NCU06945 NmrA-like domain-containing protein, Neurospora crassa [Q7S0H1]

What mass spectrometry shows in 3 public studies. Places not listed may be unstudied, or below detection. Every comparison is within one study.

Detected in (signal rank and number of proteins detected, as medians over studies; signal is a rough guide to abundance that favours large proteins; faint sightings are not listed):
  mycelium [no. 430 of 3600 (1 study)]
  conidia [no. 760 of 3600 (1 study)]
  cultured cells [no. 1600 of 3200 (2 studies, 1400 to 1800)]